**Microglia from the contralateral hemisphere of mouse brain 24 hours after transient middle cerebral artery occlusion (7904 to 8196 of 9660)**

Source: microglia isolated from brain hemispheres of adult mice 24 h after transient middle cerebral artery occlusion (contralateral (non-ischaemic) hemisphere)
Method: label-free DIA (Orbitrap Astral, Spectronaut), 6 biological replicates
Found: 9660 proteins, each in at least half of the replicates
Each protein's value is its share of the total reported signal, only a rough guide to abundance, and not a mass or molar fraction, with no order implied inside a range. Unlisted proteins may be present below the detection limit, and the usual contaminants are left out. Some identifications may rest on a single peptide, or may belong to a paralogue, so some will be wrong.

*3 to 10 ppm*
Aars2 (Alanine--tRNA ligase, mitochondrial) [Q14CH7]
Abca4 (Retinal-specific phospholipid-transporting ATPase ABCA4) [O35600]
Abca7 (ATP-binding cassette sub-family A member 7) [Q91V24]
Abhd2 (Monoacylglycerol lipase ABHD2) [Q9QXM0]
Abl2 (Tyrosine-protein kinase ABL2) [Q4JIM5]
Actn3 (Alpha-actinin-3) [O88990]
Adgrb2 (Adhesion G protein-coupled receptor B2) [Q8CGM1]
Adgre5 (Adhesion G protein-coupled receptor E5) [Q9Z0M6]
Adgrl2 (Adhesion G protein-coupled receptor L2) [Q8JZZ7]
Ak7 (Adenylate kinase 7) [Q9D2H2]
Alox15 (Polyunsaturated fatty acid lipoxygenase ALOX15) [P39654]
Amotl1 (Angiomotin-like protein 1) [Q9D4H4]
Angptl3 (Angiopoietin-related protein 3) [Q9R182]
Ap1s1 (AP-1 complex subunit sigma-1A) [P61967]
Apobec1 (C->U-editing enzyme APOBEC-1) [P51908]
Arhgap23 (Rho GTPase-activating protein 23) [Q69ZH9]
Arhgef10l (Rho guanine nucleotide exchange factor 10-like protein) [A2AWP8]
Arhgef5 (Rho guanine nucleotide exchange factor 5) [E9Q7D5]
Arl10 (ADP-ribosylation factor-like protein 10) [Q9QXJ4]
Armcx3 (Armadillo repeat-containing X-linked protein 3) [Q8BHS6]
Ascc3 (Activating signal cointegrator 1 complex subunit 3) [E9PZJ8]
Atad2 (ATPase family AAA domain-containing protein 2) [Q8CDM1]
Atat1 (Alpha-tubulin N-acetyltransferase 1) [Q8K341]
Atrnl1 (Attractin-like protein 1) [Q6A051]
Axl (Tyrosine-protein kinase receptor UFO) [Q00993]
Batf (Basic leucine zipper transcriptional factor ATF-like) [O35284]
Baz1a (Bromodomain adjacent to zinc finger domain protein 1A) [O88379]
Baz2b (Bromodomain adjacent to zinc finger domain protein 2B) [A2AUY4]
Bcl2l11 (Bcl-2-like protein 11) [O54918]
Birc2 (Baculoviral IAP repeat-containing protein 2) [Q62210]
Brd9 (Bromodomain-containing protein 9) [Q3UQU0]
C2cd2 (C2 domain-containing protein 2) [E9Q3C1]
C9orf72 (Guanine nucleotide exchange factor C9orf72 homolog) [Q6DFW0]
Ca3 (Carbonic anhydrase 3) [P16015]
Carmil1 (F-actin-uncapping protein LRRC16A) [Q6EDY6]
Casp8ap2 (CASP8-associated protein 2) [Q9WUF3]
Cbs (Cystathionine beta-synthase) [Q91WT9]
Ccdc102a (Coiled-coil domain-containing protein 102A) [Q3TMW1]
Ccdc186 (Coiled-coil domain-containing protein 186) [Q8C9S4]
Ccdc59 (Thyroid transcription factor 1-associated protein 26) [Q8R2N0]
Ccdc88a (Girdin) [Q5SNZ0]
Ccdc9b (Coiled-coil domain-containing protein 9B) [A3KGF9]
Cd44 (CD44 antigen) [P15379]
Cd83 (CD83 antigen) [O88324]
Cd99l2 (CD99 antigen-like protein 2) [Q8BIF0]
Cdc27 (Cell division cycle protein 27 homolog) [A2A6Q5]
Cdr2l (Cerebellar degeneration-related protein 2-like) [A2A6T1]
Cep63 (Centrosomal protein of 63 kDa) [Q3UPP8]
Cep78 (Centrosomal protein of 78 kDa) [Q6IRU7]
Cep85 (Centrosomal protein of 85 kDa) [Q8BMK0]
Cerk (Ceramide kinase) [Q8K4Q7]
Ces1d (Carboxylesterase 1D) [Q8VCT4]
Cfap300 (Cilia- and flagella-associated protein 300) [Q8CC70]
Cgas (Cyclic GMP-AMP synthase) [Q8C6L5]
Chst7 (Carbohydrate sulfotransferase 7) [Q9EP78]
Clec12a (C-type lectin domain family 12 member A) [Q504P2]
Cntfr (Ciliary neurotrophic factor receptor subunit alpha) [O88507]
Cog1 (Conserved oligomeric Golgi complex subunit 1) [Q9Z160]
Cpa3 (Mast cell carboxypeptidase A) [P15089]
Cracr2b (EF-hand calcium-binding domain-containing protein 4A) [Q80ZJ8]
Csnk1g2 (Casein kinase I isoform gamma-2) [Q8BVP5]
Ctdspl2 (CTD small phosphatase-like protein 2) [Q8BG15]
Cyb561 (Transmembrane ascorbate-dependent reductase CYB561) [Q60720]
Cyb5r4 (Cytochrome b5 reductase 4) [Q3TDX8]
Cyp2s1 (Cytochrome P450 2S1) [Q9DBX6]
Dcun1d3 (DCN1-like protein 3) [Q8K0V2]
Ddhd1 (Phospholipase DDHD1) [Q80YA3]
Ddx27 (Probable ATP-dependent RNA helicase DDX27) [Q921N6]
Dgkg (Diacylglycerol kinase gamma) [Q91WG7]
Dnaaf2 (Protein kintoun) [Q8BPI1]
Dpep1 (Dipeptidase 1) [P31428]
Dtnb (Dystrobrevin beta) [O70585]
Dvl1 (Segment polarity protein dishevelled homolog DVL-1) [P51141]
Dync2li1 (Cytoplasmic dynein 2 light intermediate chain 1) [Q8K0T2]
Eef1a1 (Elongation factor 1-alpha 1) [P10126]
Efnb1 (Ephrin-B1) [P52795]
Egfr (Epidermal growth factor receptor) [Q01279]
Elk4 (ETS domain-containing protein Elk-4) [P41158]
Ell2 (RNA polymerase II elongation factor ELL2) [Q3UKU1]
Elmod1 (ELMO domain-containing protein 1) [Q3V1U8]
Emsy (BRCA2-interacting transcriptional repressor EMSY) [Q8BMB0]
Enpp6 (Glycerophosphocholine cholinephosphodiesterase ENPP6) [Q8BGN3]
Epb41l5 (Band 4.1-like protein 5) [Q8BGS1]
Ercc8 (DNA excision repair protein ERCC-8) [Q8CFD5]
Erg28 (Ergosterol biosynthetic protein 28 homolog) [Q9ERY9]
Esf1 (ESF1 homolog) [Q3V1V3]
Faah (Fatty-acid amide hydrolase 1) [O08914]
Fads3 (Fatty acid desaturase 3) [Q9JJE7]
Fam174a (Membrane protein FAM174A) [Q9D3L0]
Fbxl16 (F-box/LRR-repeat protein 16) [A2RT62]
Fbxl17 (F-box/LRR-repeat protein 17) [Q9QZN1]
Fbxo7 (F-box only protein 7) [Q3U7U3]
Fgfr3 (Fibroblast growth factor receptor 3) [Q61851]
Fgg (Fibrinogen gamma chain) [Q8VCM7]
Fignl1 (Fidgetin-like protein 1) [Q8BPY9]
Fkrp (Ribitol 5-phosphate transferase FKRP) [Q8CG64]
Flcn (Folliculin) [Q8QZS3]
Flt1 (Vascular endothelial growth factor receptor 1) [P35969]
Focad (Focadhesin) [A2AKG8]
Gabbr1 (Gamma-aminobutyric acid type B receptor subunit 1) [Q9WV18]
Gad1 (Glutamate decarboxylase 1) [P48318]
Gipc3 (PDZ domain-containing protein GIPC3) [Q8R5M0]
Glmn (Glomulin) [Q8BZM1]
Glrx2 (Glutaredoxin-2, mitochondrial) [Q923X4]
Gpn1 (GPN-loop GTPase 1) [Q8VCE2]
Gprc5b (G-protein coupled receptor family C group 5 member B) [Q923Z0]
Gpx3 (Glutathione peroxidase 3) [P46412]
Grb10 (Growth factor receptor-bound protein 10) [Q60760]
Gulo (L-gulonolactone oxidase) [P58710]
Haus8 (HAUS augmin-like complex subunit 8) [Q99L00]
Hddc3 (Guanosine-3',5'-bis(diphosphate) 3'-pyrophosphohydrolase MESH1) [Q9D114]
Hebp2 (Heme-binding protein 2) [Q9WU63]
Hps3 (BLOC-2 complex member HPS3) [Q91VB4]
Hspa1a (Heat shock 70 kDa protein 1A) [Q61696]
Hspbap1 (HSPB1-associated protein 1) [Q8BK58]
Hyal2 (Hyaluronidase-2) [O35632]
Hycc2 (Hyccin 2) [Q8C729]
Igfbp5 (Insulin-like growth factor-binding protein 5) [Q07079]
Ighm (Immunoglobulin heavy constant mu) [P01872]
Igsf8 (Immunoglobulin superfamily member 8) [Q8R366]
Il13ra1 (Interleukin-13 receptor subunit alpha-1) [O09030]
Il36g (Interleukin-36 gamma) [Q8R460]
Intu (Protein inturned) [Q059U7]
Isoc2b (Isochorismatase domain-containing protein 2B) [Q9DCC7]
Itga9 (Integrin alpha-9) [B8JK39]
Itih5 (Inter-alpha-trypsin inhibitor heavy chain H5) [Q8BJD1]
Katna1 (Katanin p60 ATPase-containing subunit A1) [Q9WV86]
Katnb1 (Katanin p80 WD40 repeat-containing subunit B1) [Q8BG40]
Keap1 (Kelch-like ECH-associated protein 1) [Q9Z2X8]
Kif19 (Kinesin-like protein KIF19) [Q99PT9]
Kifc1 (Kinesin-like protein KIFC1) [Q9QWT9]
Krit1 (Krev interaction trapped protein 1) [Q6S5J6]
L1cam (Neural cell adhesion molecule L1) [P11627]
Lamp5 (Lysosome-associated membrane glycoprotein 5) [Q9D387]
Large1 (Xylosyl- and glucuronyltransferase LARGE1) [Q9Z1M7]
Lat2 (Linker for activation of T-cells family member 2) [Q9JHL0]
Lca5 (Lebercilin) [Q80ST9]
Lifr (Leukemia inhibitory factor receptor) [P42703]
Lig1 (DNA ligase 1) [P37913]
Loxhd1 (Lipoxygenase homology domain-containing protein 1) [C8YR32]
Lynx1 (Ly-6/neurotoxin-like protein 1) [P0DP60]
Magi2 (Membrane-associated guanylate kinase, WW and PDZ domain-containing protein 2) [Q9WVQ1]
Malt1 (Mucosa-associated lymphoid tissue lymphoma translocation protein 1 homolog) [Q2TBA3]
Map3k11 (Mitogen-activated protein kinase kinase kinase 11) [Q80XI6]
Mapkapk5 (MAP kinase-activated protein kinase 5) [O54992]
Mcam (Cell surface glycoprotein MUC18) [Q8R2Y2]
Mdk (Midkine) [P12025]
Mecom (Histone-lysine N-methyltransferase MECOM) [P14404]
Med12 (Mediator of RNA polymerase II transcription subunit 12) [A2AGH6]
Mettl5 (rRNA N(6)-adenosine-methyltransferase METTL5) [Q8K1A0]
Mfsd2a (Sodium-dependent lysophosphatidylcholine symporter 1) [Q9DA75]
Mid1 (E3 ubiquitin-protein ligase Midline-1) [O70583]
Mief1 (Mitochondrial dynamics protein MID51) [Q8BGV8]
Mier2 (Mesoderm induction early response protein 2) [Q3U3N0]
Mlkl (Mixed lineage kinase domain-like protein) [Q9D2Y4]
Mpg (DNA-3-methyladenine glycosylase) [Q04841]
Mphosph8 (M-phase phosphoprotein 8) [Q3TYA6]
Mrpl10 (Large ribosomal subunit protein uL10m) [Q3TBW2]
Mtmr12 (Myotubularin-related protein 12) [Q80TA6]
Mtrf1 (Peptide chain release factor 1, mitochondrial) [Q8K126]
Mturn (Maturin) [Q8CGA4]
Mup1 (Major urinary protein 1) [P11588]
N4bp2l2 (NEDD4-binding protein 2-like 2) [Q8JZS6]
Nccrp1 (F-box only protein 50) [G3X9C2]
Nckap5l (Nck-associated protein 5-like) [Q6GQX2]
Nell2 (Protein kinase C-binding protein NELL2) [Q61220]
Nfatc2ip (NFATC2-interacting protein) [O09130]
Nfe2l2 (Nuclear factor erythroid 2-related factor 2) [Q60795]
Ngfr (Tumor necrosis factor receptor superfamily member 16) [Q9Z0W1]
Nom1 (Nucleolar MIF4G domain-containing protein 1) [Q3UFM5]
Notch3 (Neurogenic locus notch homolog protein 3) [Q61982]
Nxt1 (NTF2-related export protein 1) [Q9QZV9]
Pars2 (Probable proline--tRNA ligase, mitochondrial) [Q8CFI5]
Pcbp4 (Poly(rC)-binding protein 4) [P57724]
Pced1b (PC-esterase domain-containing protein 1B) [Q8BGX1]
Pcgf2 (Polycomb group RING finger protein 2) [P23798]
Pcgf6 (Polycomb group RING finger protein 6) [Q99NA9]
Pde1b (Dual specificity calcium/calmodulin-dependent 3',5'-cyclic nucleotide phosphodiesterase 1B) [Q01065]
Pdrg1 (p53 and DNA damage-regulated protein 1) [P59048]
Pdzk1 (Na(+)/H(+) exchange regulatory cofactor NHE-RF3) [Q9JIL4]
Peds1 (Plasmanylethanolamine desaturase 1) [Q99LQ7]
Per1 (Period circadian protein homolog 1) [O35973]
Pex7 (Peroxisomal targeting signal 2 receptor) [P97865]
Pglyrp2 (N-acetylmuramoyl-L-alanine amidase) [Q8VCS0]
Phaf1 (Phagosome assembly factor 1) [Q922R1]
Phf21a (PHD finger protein 21A) [Q6ZPK0]
Phospho1 (Phosphoethanolamine/phosphocholine phosphatase) [Q8R2H9]
Pigo (GPI ethanolamine phosphate transferase 3, catalytic subunit) [Q9JJI6]
Pknox1 (Homeobox protein PKNOX1) [O70477]
Plpp6 (Polyisoprenoid diphosphate/phosphate phosphohydrolase PLPP6) [Q9D4F2]
Plxna2 (Plexin-A2) [P70207]
Pogk (Pogo transposable element with KRAB domain) [Q80TC5]
Pomk (Protein O-mannose kinase) [Q3TUA9]
Ppic (Peptidyl-prolyl cis-trans isomerase C) [P30412]
Ppm1d (Protein phosphatase 1D) [Q9QZ67]
Ppp2r5b (Serine/threonine-protein phosphatase 2A 56 kDa regulatory subunit beta isoform) [Q6PD28]
Prim1 (DNA primase small subunit) [P20664]
Prom1 (Prominin-1) [O54990]
Prph (Peripherin) [P15331]
Prrt1 (Proline-rich transmembrane protein 1) [O35449]
Psen2 (Presenilin-2) [Q61144]
Ptgs2 (Prostaglandin G/H synthase 2) [Q05769]
Ptk7 (Inactive tyrosine-protein kinase 7) [Q8BKG3]
Ptpn13 (Tyrosine-protein phosphatase non-receptor type 13) [Q64512]
Ptprn (Receptor-type tyrosine-protein phosphatase-like N) [Q60673]
Pusl1 (tRNA pseudouridine synthase-like 1) [A2ADA5]
Q3UE31 (Uncharacterized protein KIAA0930 homolog)
Qprt (Nicotinate-nucleotide pyrophosphorylase [carboxylating]) [Q91X91]
Rb1 (Retinoblastoma-associated protein) [P13405]
Rdh10 (Retinol dehydrogenase 10) [Q8VCH7]
Rexo1 (RNA exonuclease 1 homolog) [Q7TT28]
Rftn2 (Raftlin-2) [Q8CHX7]
Rgs7 (Regulator of G-protein signaling 7) [O54829]
Rhoq (Rho-related GTP-binding protein RhoQ) [Q8R527]
Rictor (Rapamycin-insensitive companion of mTOR) [Q6QI06]
Rims1 (Regulating synaptic membrane exocytosis protein 1) [Q99NE5]
Ripk3 (Receptor-interacting serine/threonine-protein kinase 3) [Q9QZL0]
Rnf135 (E3 ubiquitin-protein ligase RNF135) [Q9CWS1]
Rnpepl1 (Aminopeptidase RNPEPL1) [G5E872]
Rpusd4 (Pseudouridylate synthase RPUSD4, mitochondrial) [Q9CWX4]
Scn4b (Sodium channel regulatory subunit beta-4) [Q7M729]
Secisbp2l (Selenocysteine insertion sequence-binding protein 2-like) [Q6A098]
Sema4a (Semaphorin-4A) [Q62178]
Sema6d (Semaphorin-6D) [Q76KF0]
Senp6 (Sentrin-specific protease 6) [Q6P7W0]
Serac1 (Protein SERAC1) [Q3U213]
Setd5 (Histone-lysine N-methyltransferase SETD5) [Q5XJV7]
Setdb2 (Histone-lysine N-methyltransferase SETDB2) [Q8C267]
Slc17a6 (Vesicular glutamate transporter 2) [Q8BLE7]
Slc1a1 (Excitatory amino acid transporter 3) [P51906]
Slc25a31 (ADP/ATP translocase 4) [Q3V132]
Slc34a3 (Sodium-dependent phosphate transport protein 2C) [Q80SU6]
Slc35a3 (UDP-N-acetylglucosamine transporter) [Q8R1T4]
Slc35b1 (Solute carrier family 35 member B1) [P97858]
Smc4 (Structural maintenance of chromosomes protein 4) [Q8CG47]
Smg7 (Nonsense-mediated mRNA decay factor SMG7) [Q5RJH6]
Smim5 (Small integral membrane protein 5) [Q8BT42]
Snx21 (Sorting nexin-21) [Q3UR97]
Spint1 (Kunitz-type protease inhibitor 1) [Q9R097]
Spn (Leukosialin) [P15702]
Spock3 (Testican-3) [Q8BKV0]
Ssbp2 (Single-stranded DNA-binding protein 2) [Q9CYZ8]
St3gal2 (CMP-N-acetylneuraminate-beta-galactosamide-alpha-2,3-sialyltransferase 2) [Q11204]
Stat2 (Signal transducer and activator of transcription 2) [Q9WVL2]
Steap3 (Metalloreductase STEAP3) [Q8CI59]
Stfa2 (Stefin-2) [P35174]
Ston1 (Stonin-1) [Q8CDJ8]
Strada (STE20-related kinase adapter protein alpha) [Q3UUJ4]
Stradb (STE20-related kinase adapter protein beta) [Q8K4T3]
Stxbp4 (Syntaxin-binding protein 4) [Q9WV89]
Susd2 (Sushi domain-containing protein 2) [Q9DBX3]
Suv39h1 (Histone-lysine N-methyltransferase SUV39H1) [O54864]
Sv2b (Synaptic vesicle glycoprotein 2B) [Q8BG39]
Synpo (Synaptopodin) [Q8CC35]
Taf3 (Transcription initiation factor TFIID subunit 3) [Q5HZG4]
Taf5l (TAF5-like RNA polymerase II p300/CBP-associated factor-associated factor 65 kDa subunit 5L) [Q91WQ5]
Tbc1d24 (TBC1 domain family member 24) [Q3UUG6]
Tead3 (Transcriptional enhancer factor TEF-5) [P70210]
Tek (Angiopoietin-1 receptor) [Q02858]
Tep1 (Telomerase protein component 1) [P97499]
Tert (Telomerase reverse transcriptase) [O70372]
Tet3 (Methylcytosine dioxygenase TET3) [Q8BG87]
Tgif1 (Homeobox protein TGIF1) [P70284]
Tmco6 (Transmembrane and coiled-coil domain-containing protein 6) [Q8BQX5]
Tmem106c (Transmembrane protein 106C) [Q80VP8]
Tmem59 (Transmembrane protein 59) [Q9QY73]
Tpgs1 (Tubulin polyglutamylase complex subunit 1) [Q99MS8]
Trub1 (Pseudouridylate synthase TRUB1) [Q8C0D0]
Tspan15 (Tetraspanin-15) [F7BWT7]
Ttf2 (Transcription termination factor 2) [Q5NC05]
Ttpal (Alpha-tocopherol transfer protein-like) [Q9D3D0]
Tubgcp5 (Gamma-tubulin complex component 5) [Q8BKN5]
Ube2j2 (Ubiquitin-conjugating enzyme E2 J2) [Q6P073]
Unc80 (Protein unc-80 homolog) [Q8BLN6]
Usp36 (Ubiquitin carboxyl-terminal hydrolase 36) [B1AQJ2]
Usp40 (Ubiquitin carboxyl-terminal hydrolase 40) [Q8BWR4]
Utp18 (U3 small nucleolar RNA-associated protein 18 homolog) [Q5SSI6]
Uxs1 (UDP-glucuronic acid decarboxylase 1) [Q91XL3]
Vldlr (Very low-density lipoprotein receptor) [P98156]
Vps54 (Vacuolar protein sorting-associated protein 54) [Q5SPW0]
Wasf1 (Actin-binding protein WASF1) [Q8R5H6]
Wdr53 (WD repeat-containing protein 53) [Q9DB94]
Wfikkn2 (WAP, Kazal, immunoglobulin, Kunitz and NTR domain-containing protein 2) [Q7TQN3]
Wipf2 (WAS/WASL-interacting protein family member 2) [Q6PEV3]
Zbtb14 (Zinc finger and BTB domain-containing protein 14) [Q08376]
Zdhhc14 (Palmitoyltransferase ZDHHC14) [Q8BQQ1]
Zfp64 (Zinc finger protein 64) [Q99KE8]
Zkscan1 (Zinc finger protein with KRAB and SCAN domains 1) [Q8BGS3]
Zmat1 (Zinc finger matrin-type protein 1) [Q3V0C1]
Znf574 (Zinc finger protein 574) [Q8BY46]
Znf639 (Zinc finger protein 639) [Q99KZ6]
Znhit1 (Zinc finger HIT domain-containing protein 1) [Q8R331]
Zzz3 (ZZ-type zinc finger-containing protein 3) [Q6KAQ7]